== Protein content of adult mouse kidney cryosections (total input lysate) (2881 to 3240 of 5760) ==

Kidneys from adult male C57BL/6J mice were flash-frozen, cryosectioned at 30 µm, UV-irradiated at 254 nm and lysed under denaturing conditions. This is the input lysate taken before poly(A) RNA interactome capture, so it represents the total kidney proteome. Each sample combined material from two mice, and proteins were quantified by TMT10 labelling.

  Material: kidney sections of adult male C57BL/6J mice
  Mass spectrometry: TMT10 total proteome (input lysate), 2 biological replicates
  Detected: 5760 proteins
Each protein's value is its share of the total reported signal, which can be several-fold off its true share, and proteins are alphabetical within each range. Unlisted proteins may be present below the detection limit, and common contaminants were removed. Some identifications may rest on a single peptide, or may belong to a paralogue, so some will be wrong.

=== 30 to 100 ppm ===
  2210016L21Rik Protein 2210016L21Rik
  A0A140T8V5 Proliferating cell nuclear antigen
  Abca6 ATP-binding cassette sub-family A member 6
  Abcc3 Canalicular multispecific organic anion transporter 2
  Abhd12 Lysophosphatidylserine lipase ABHD12
  Abhd17c Alpha/beta hydrolase domain-containing protein 17C
  Acp1 Acp1 protein
  Acp2 Lysosomal acid phosphatase
  Actbl2 Beta-actin-like protein 2
  Adissp Protein 1700037H04Rik
  Adsl Adenylosuccinate lyase
  Afg3l1 Mitochondrial inner membrane m-AAA protease component AFG3L1
  Agap2 Arf-GAP with GTPase, ANK repeat and PH domain-containing protein 2
  Agfg2 Arf-GAP domain and FG repeat-containing protein 2
  Ago2 Protein argonaute-2
  Akr1c18 Aldo-keto reductase family 1 member C18
  Aldh18a1 Delta-1-pyrroline-5-carboxylate synthase
  Aldh1a7 Aldehyde dehydrogenase family 1, subfamily A7
  Aldoart2 Fructose-bisphosphate aldolase
  Alg12 Mannosyltransferase
  Ampd2 AMP deaminase 2
  Aoc3 Amine oxidase [copper-containing] 3
  Aox2 Aldehyde oxidase 2
  Apc Adenomatosis polyposis coli
  Aprt Adenine phosphoribosyltransferase
  Arhgap21 Rho GTPase-activating protein 21
  Arhgap29 Rho GTPase-activating protein 29
  Arl3 ADP-ribosylation factor-like protein 3
  Arpc3 Actin-related protein 2/3 complex subunit 3
  Arpin Arpin
  Asap2 Arf-GAP with SH3 domain, ANK repeat and PH domain-containing protein 2
  Aspa Aspartoacylase
  Atg7 Ubiquitin-like modifier-activating enzyme ATG7
  Atp6ap1 ATPase, H+ transporting, lysosomal accessory protein
  Bag6 Large proline-rich protein BAG6
  Baiap3 BAI1-associated protein 3
  Bcat1 Branched-chain-amino-acid aminotransferase
  Bin2 Bridging integrator 2
  Bms1 BMS1 homolog, ribosome assembly protein (Yeast)
  Bnip1 Vesicle transport protein SEC20
  Bok Bcl-2-related ovarian killer protein
  C1qtnf3 Complement C1q tumor necrosis factor-related protein 3
  C6 Complement component C6
  Cacna1a Voltage-dependent P/Q-type calcium channel subunit alpha-1A
  Cacna1h Voltage-dependent T-type calcium channel subunit alpha-1H
  Casp3 Caspase-3
  Cav2 Caveolin-2
  Ccdc124 Coiled-coil domain-containing protein 124
  Ccdc25 Coiled-coil domain containing 25
  Cd200 OX-2 membrane glycoprotein
  Cdc16 CDC16 cell division cycle 16 homolog (S. cerevisiae), isoform CRA_e
  Cdc42ep4 Cdc42 effector protein 4
  Cdh11 Cadherin-11
  Cdk16 Cyclin-dependent kinase 16
  Cdo1 Cysteine dioxygenase type 1
  Cers2 Ceramide synthase 2
  Chid1 Chitinase domain-containing protein 1
  Chn2 Beta-chimaerin
  Chp1 Calcineurin B homologous protein 1
  Ciao1 Probable cytosolic iron-sulfur protein assembly protein CIAO1
  Clcnka Chloride channel protein ClC-Ka
  Clic5 Chloride intracellular channel protein 5
  Clpp ATP-dependent Clp protease proteolytic subunit, mitochondrial
  Clstn1 Calsyntenin-1
  Cnot3 CCR4-NOT transcription complex subunit 3
  Colec12 Collectin-12
  Cops3 COP9 signalosome complex subunit 3
  Cops6 COP9 signalosome complex subunit 6
  Coq5 2-methoxy-6-polyprenyl-1,4-benzoquinol methylase, mitochondrial
  Coq7 5-demethoxyubiquinone hydroxylase, mitochondrial
  Cpe Carboxypeptidase E
  Cpsf3 Cleavage and polyadenylation specificity factor subunit 3
  Csnk2a2 Casein kinase II subunit alpha'
  Ctsf Cathepsin F
  Cul4a Cullin-4A
  Cyp2a4 Cytochrome P450 2A4
  Cyp2c50 Cytochrome P450 2C50
  Cyp3a44 Cytochrome P450, CYP3A
  D430041D05Rik Protein D430041D05Rik
  Dcaf5 DDB1- and CUL4-associated factor 5
  Dcaf7 DDB1- and CUL4-associated factor 7
  Ddt D-dopachrome decarboxylase
  Dera Deoxyribose-phosphate aldolase
  Dhrs3 Dehydrogenase/reductase (SDR family) member 3, isoform CRA_a
  Dnajc10 DnaJ homolog subfamily C member 10
  Dnttip2 Deoxynucleotidyltransferase terminal-interacting protein 2
  Dock5 Dedicator of cytokinesis protein 5
  Dtd1 D-aminoacyl-tRNA deacylase 1
  Dync1i1 Cytoplasmic dynein 1 intermediate chain 1
  Dync2h1 Cytoplasmic dynein 2 heavy chain 1
  E9PW43 Protein Gm10320
  Ece1 Endothelin-converting enzyme 1
  Ecel1 Endothelin-converting enzyme-like 1
  Eif2b2 Translation initiation factor eIF2B subunit beta
  Eif5 Eukaryotic translation initiation factor 5
  Eif6 Eukaryotic translation initiation factor 6
  Eipr1 EARP and GARP complex-interacting protein 1
  Elmo2 Engulfment and cell motility protein 2
  Elp2 Elongator complex protein 2
  Emc10 ER membrane protein complex subunit 10
  Emc6 ER membrane protein complex subunit 6
  Emd Emerin
  Eps8 Epidermal growth factor receptor kinase substrate 8
  Erc1 ELKS/Rab6-interacting/CAST family member 1
  Ero1a ERO1-like protein alpha
  Esrp2 Epithelial-splicing regulatory protein 2
  Evi5 Ecotropic viral integration site 5 protein
  Evi5l Protein Evi5l
  Ewsr1 RNA-binding protein EWS
  Fam114a2 Protein FAM114A2
  Fam210a Protein FAM210A
  Fastkd2 FAST kinase domain-containing protein 2, mitochondrial
  Fbxl16 F-box/LRR-repeat protein 16
  Fbxo6 F-box only protein 6
  Fbxw11 F-box/WD repeat-containing protein 11
  Ferry3 FERRY endosomal RAB5 effector complex subunit 3
  Fhip2a FHF complex subunit HOOK interacting protein 2A
  Fkbp2 Peptidyl-prolyl cis-trans isomerase FKBP2
  Fn3k Fructosamine-3-kinase
  Ftsj3 pre-rRNA 2'-O-ribose RNA methyltransferase FTSJ3
  Fubp1 Far upstream element-binding protein 1
  Fxyd2 Sodium/potassium-transporting ATPase subunit gamma
  G3bp1 Ras GTPase-activating protein-binding protein 1
  G6pc3 Glucose-6-phosphatase 3
  Galnt1 Polypeptide N-acetylgalactosaminyltransferase 1
  Galnt11 Polypeptide N-acetylgalactosaminyltransferase 11
  Gatb Glutamyl-tRNA(Gln) amidotransferase subunit B, mitochondrial
  Gatd1 Glutamine amidotransferase-like class 1 domain-containing protein 1
  Gba1 Lysosomal acid glucosylceramidase
  Get3 ATPase GET3
  Get4 Golgi to ER traffic protein 4 homolog
  Glrx5 Glutaredoxin-related protein 5, mitochondrial
  Gmfb Glia maturation factor beta
  Gmppb Mannose-1-phosphate guanylyltransferase catalytic subunit beta
  Gnl3 Guanine nucleotide-binding protein-like 3
  Golga7 Golgin subfamily A member 7
  Gpatch8 G patch domain-containing protein 8
  Gpc1 Glypican 1, isoform CRA_c
  Gpc4 Glypican-4
  Gpr180 Integral membrane protein GPR180
  H2-Ab1 H-2 class II histocompatibility antigen, A beta chain
  Hdac2 Histone deacetylase
  Heph Hephaestin
  Herc2 E3 ubiquitin-protein ligase HERC2
  Hmbs Porphobilinogen deaminase
  Iap IgE-binding protein
  Ift46 Intraflagellar transport protein 46 homolog
  Ighg1 Ig gamma-1 chain C region secreted form
  Inhca Protein 1300017J02Rik
  Inppl1 Phosphatidylinositol 3,4,5-trisphosphate 5-phosphatase 2
  Itpa Inosine triphosphate pyrophosphatase
  Jam2 Junctional adhesion molecule B
  Katna1 Katanin p60 ATPase-containing subunit A1
  Lancl2 LanC-like protein 2
  Lcmt1 Protein Lcmt1
  Lipa Lysosomal acid lipase/cholesteryl ester hydrolase
  Lman2l Lectin, mannose-binding 2-like, isoform CRA_b
  Lnpk Endoplasmic reticulum junction formation protein lunapark
  Lrrk2 Leucine-rich repeat serine/threonine-protein kinase 2
  Lyplal1 Lysophospholipase-like protein 1
  Macrod1 ADP-ribose glycohydrolase MACROD1
  Magi2 Membrane-associated guanylate kinase, WW and PDZ domain-containing protein 2
  Map2k2 Dual specificity mitogen-activated protein kinase kinase 2
  Map2k3 Dual specificity mitogen-activated protein kinase kinase 3
  Map4k5 Mitogen-activated protein kinase kinase kinase kinase
  Mat2b Methionine adenosyltransferase 2 subunit beta
  Mbl1 Mannose-binding protein A
  Mgll Monoglyceride lipase
  Mib1 E3 ubiquitin-protein ligase MIB1
  Miga2 Mitoguardin 2
  Mindy2 Ubiquitin carboxyl-terminal hydrolase MINDY-2
  Mipep Mitochondrial intermediate peptidase
  Mocos Molybdenum cofactor sulfurase
  Mocs1 Molybdenum cofactor biosynthesis protein 1
  Mocs3 Adenylyltransferase and sulfurtransferase MOCS3
  Mospd2 Motile sperm domain-containing protein 2
  Mrc2 C-type mannose receptor 2
  Mrps9 Small ribosomal subunit protein uS9m
  Msh2 DNA mismatch repair protein Msh2
  Msh6 DNA mismatch repair protein Msh6
  Mtnd5 NADH-ubiquinone oxidoreductase chain 5
  Mtr Methionine synthase
  Mycbp2 E3 ubiquitin-protein ligase MYCBP2
  Mydgf Myeloid-derived growth factor
  Myo5c Protein Myo5c
  Myom2 Myomesin 2
  Myorg Myogenesis-regulating glycosidase
  Mzf1 Myeloid zinc finger 1
  Napa Alpha-soluble NSF attachment protein
  Nat10 RNA cytidine acetyltransferase
  Naxe NAD(P)H-hydrate epimerase
  Ncbp3 Nuclear cap-binding protein subunit 3
  Ndufab1 Acyl carrier protein
  Ndufaf7 Protein arginine methyltransferase NDUFAF7, mitochondrial
  Ndufb8 NADH dehydrogenase [ubiquinone] 1 beta subcomplex subunit 8, mitochondrial
  Ndufc2 NADH dehydrogenase [ubiquinone] 1 subunit C2
  Ndufs6 NADH dehydrogenase [ubiquinone] iron-sulfur protein 6, mitochondrial
  Necap1 Adaptin ear-binding coat-associated protein 1
  Nectin2 Nectin-2
  Nedd8 Ubiquitin-like protein NEDD8
  Noc2l Nucleolar complex protein 2 homolog
  Npl N-acetylneuraminate lyase
  Nrxn2 Protein Nrxn2
  Nudt14 Uridine diphosphate glucose pyrophosphatase NUDT14
  Osbpl3 Oxysterol-binding protein
  P4ha1 Prolyl 4-hydroxylase subunit alpha-1
  Paip1 Polyadenylate-binding protein-interacting protein 1
  Pak1 Serine/threonine-protein kinase PAK 1
  Paox Peroxisomal N(1)-acetyl-spermine/spermidine oxidase
  Pde10a cAMP and cAMP-inhibited cGMP 3',5'-cyclic phosphodiesterase 10A
  Pde8a High affinity cAMP-specific and IBMX-insensitive 3',5'-cyclic phosphodiesterase 8A
  Pex2 Peroxisomal membrane protein 3
  Pgm5 Phosphoglucomutase-like protein 5
  Pitpnm2 Membrane-associated phosphatidylinositol transfer protein 2
  Pln Phospholamban
  Plpp3 Phospholipid phosphatase 3
  Pnma8b PNMA family member 8B
  Pon3 Serum paraoxonase/lactonase 3
  Ppm1e Protein phosphatase 1E
  Ppox Protoporphyrinogen oxidase
  Ppp2r5c Serine/threonine-protein phosphatase 2A 56 kDa regulatory subunit gamma isoform
  Ppp4r3a Serine/threonine-protein phosphatase 4 regulatory subunit 3A
  Prkaa2 5'-AMP-activated protein kinase catalytic subunit alpha-2
  Prkag2 5'-AMP-activated protein kinase subunit gamma-2
  Prkar2b cAMP-dependent protein kinase type II-beta regulatory subunit
  Prkce Protein kinase C epsilon type
  Psen2 Presenilin
  Psmb8 Proteasome subunit beta type-8
  Psmb9 Proteasome subunit beta type
  Psme3ip1 PSME3-interacting protein
  Ptgs1 Prostaglandin G/H synthase 1
  Ptprf Receptor-type tyrosine-protein phosphatase F
  Qsox2 Sulfhydryl oxidase 2
  Rab11fip3 Rab11 family-interacting protein 3
  Rab13 Ras-related protein Rab-13
  Rab25 RAB25, member RAS oncogene family, isoform CRA_b
  Rab4b RAB4B, member RAS oncogene family
  Rab5b RAB5B, member RAS oncogene family
  Rabep1 Rab GTPase-binding effector protein 1
  Rabggtb Geranylgeranyl transferase type-2 subunit beta
  Rai14 Ankycorbin
  Ranbp9 Ran-binding protein 9
  Rbbp5 Retinoblastoma-binding protein 5
  Rbks Ribokinase
  Rbm17 Splicing factor 45
  Rbm5 RNA-binding protein 5
  Rbp4 Retinol-binding protein 4
  Rcn2 Reticulocalbin-2
  Rdh14 Retinol dehydrogenase 14
  Rela Transcription factor p65
  Reps1 RalBP1-associated Eps domain-containing protein 1
  Ric8a Chaperone Ric-8A
  Rnf114 E3 ubiquitin-protein ligase RNF114
  Rnps1 RNA-binding protein with serine-rich domain 1
  Rp2 Protein XRP2
  Rpa1 Replication protein A 70 kDa DNA-binding subunit
  Rpia Ribose-5-phosphate isomerase
  Rpl23 Large ribosomal subunit protein uL14
  Rpl28 Large ribosomal subunit protein eL28
  Rpl31 Large ribosomal subunit protein eL31
  Rps11 Small ribosomal subunit protein uS17
  Rps14 Small ribosomal subunit protein uS11
  Rps15 40S ribosomal protein S15
  Rps17 Small ribosomal subunit protein eS17
  Rps27l 40S ribosomal protein S27
  Rps6ka1 Ribosomal protein S6 kinase
  Rtf1 RNA polymerase-associated protein RTF1 homolog
  Sar1b GTP-binding protein SAR1b
  Sash1 SAM and SH3 domain-containing protein 1
  Scaf11 Protein Scaf11
  Scarb2 Lysosome membrane protein 2
  Sco2 Protein SCO2 homolog, mitochondrial
  Sdsl Serine dehydratase-like
  Sec11a Signal peptidase complex catalytic subunit SEC11
  Sec13 Protein SEC13 homolog
  Sec22b Vesicle-trafficking protein SEC22b
  Selenoo Protein adenylyltransferase SelO, mitochondrial
  Selenop Selenoprotein P
  Sep15 15 kDa selenoprotein
  Serhl Serine hydrolase-like protein
  Serinc3 Serine incorporator 3
  Serpina1d Alpha-1-antitrypsin 1-4
  Sez6l2 Seizure 6-like protein 2
  Sigirr Single Ig IL-1-related receptor
  Sin3a Paired amphipathic helix protein Sin3a
  Slain2 SLAIN motif-containing protein 2
  Slc12a6 Solute carrier family 12 member 6
  Slc20a2 Sodium-dependent phosphate transporter 2
  Slc25a14 Brain mitochondrial carrier protein 1
  Slc25a23 Mitochondrial adenyl nucleotide antiporter SLC25A23
  Slc25a36 Solute carrier family 25 member 36
  Slc25a45 Solute carrier family 25 member 45
  Slc2a1 Solute carrier family 2, facilitated glucose transporter member 1
  Slc31a1 High affinity copper uptake protein 1
  Slc35d1 Nucleotide sugar transporter SLC35D1
  Slc4a2 Anion exchange protein
  Sms Spermine synthase
  Snrnp40 U5 small nuclear ribonucleoprotein 40 kDa protein
  Snrpd1 Small nuclear ribonucleoprotein Sm D1
  Snx3 Sorting nexin-3
  Sort1 Sortilin
  Srbd1 S1 RNA-binding domain-containing protein 1
  Srpk2 SRSF protein kinase 2
  Stag2 Cohesin subunit SA-2
  Stk16 Serine/threonine-protein kinase 16
  Strn4 Striatin-4
  Stx18 Syntaxin-18
  Stx8 Syntaxin-8
  Stxbp2 Syntaxin binding protein 2, isoform CRA_e
  Stxbp5l Syntaxin-binding protein 5-like
  Synj2bp Synaptojanin-2-binding protein
  Syt7 Synaptotagmin-7
  Tacc2 Transforming acidic coiled-coil-containing protein 2
  Taok3 Serine/threonine-protein kinase TAO3
  Tars3 Threonine--tRNA ligase 2, cytoplasmic
  Tbc1d10a TBC1 domain family member 10A
  Tbck TBC domain-containing protein kinase-like protein
  Tenm4 Teneurin-4
  Tex264 Testis-expressed protein 264 homolog
  Thoc3 THO complex subunit 3
  Timm17b Mitochondrial import inner membrane translocase subunit Tim17-B
  Timm21 Mitochondrial import inner membrane translocase subunit Tim21
  Tmem11 Transmembrane protein 11, mitochondrial
  Tmem201 Transmembrane protein 201
  Tmem223 Transmembrane protein 223
  Tmem87a Transmembrane protein 87A
  Tmppe Protein Tmppe
  Tp53bp1 TP53-binding protein 1
  Tpm4 Tropomyosin alpha-4 chain
  Trappc4 Trafficking protein particle complex 4, isoform CRA_a
  Trim32 E3 ubiquitin-protein ligase TRIM32
  Triobp TRIO and F-actin-binding protein
  Trip11 Protein Trip11
  Trip12 E3 ubiquitin-protein ligase TRIP12
  Trrap Transformation/transcription domain-associated protein
  Tsfm Elongation factor Ts, mitochondrial
  Tspan9 Tetraspanin
  Ttc7b Tetratricopeptide repeat protein 7B
  Tysnd1 Peroxisomal leader peptide-processing protease
  Ube2e2 Ubiquitin-conjugating enzyme E2 E2
  Ube2k Ubiquitin-conjugating enzyme E2 K
  Ubxn6 UBX domain-containing protein 6
  Ubxn7 UBX domain-containing protein 7
  Uchl3 Ubiquitin carboxyl-terminal hydrolase isozyme L3
  Ufd1 Ubiquitin recognition factor in ER-associated degradation protein 1
  Uhrf1bp1 Protein Uhrf1bp1
  Unc13a Protein unc-13 homolog A
  Usp16 Ubiquitin carboxyl-terminal hydrolase 16
  Vmp1 Vacuole membrane protein 1
  Vwf von Willebrand factor
  Wdr26 WD repeat-containing protein 26
  Wipi1 WD repeat domain phosphoinositide-interacting protein 1
  Wwp1 NEDD4-like E3 ubiquitin-protein ligase WWP1
  Xpnpep2 Xaa-Pro aminopeptidase 2
  Xrcc5 X-ray repair cross-complementing protein 5
  Yipf3 Protein YIPF3
  Yipf5 Protein YIPF5
  Zfp160 Protein Zfp160
  Zmynd8 Protein Zmynd8
  Zpr1 Zinc finger protein ZPR1